**cagE, Type IV secretion system protein CagE, Helicobacter pylori**

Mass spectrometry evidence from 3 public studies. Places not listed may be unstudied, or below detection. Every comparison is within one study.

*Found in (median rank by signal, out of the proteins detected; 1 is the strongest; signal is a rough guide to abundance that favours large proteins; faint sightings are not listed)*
* cultured cells: rank 640 of 1100 (3 studies, 350 to 640)

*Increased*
* trypsin shaving vs no trypsin, 10 min, unfixed cells, in shaving supernatant of live Helicobacter pylori strain J99 cells: 32x (n=4)
* trypsin shaving vs no trypsin, 20 min, unfixed cells, in shaving supernatant of live Helicobacter pylori strain J99 cells: 32x (n=4)
* trypsin shaving vs no trypsin, 30 min, unfixed cells, in shaving supernatant of live Helicobacter pylori strain J99 cells: 76x (n=4)
* trypsin shaving vs no trypsin, 10 min, PFA-fixed cells, in shaving supernatant of live Helicobacter pylori strain J99 cells: 4.4x (n=4); this study has 2 more such comparisons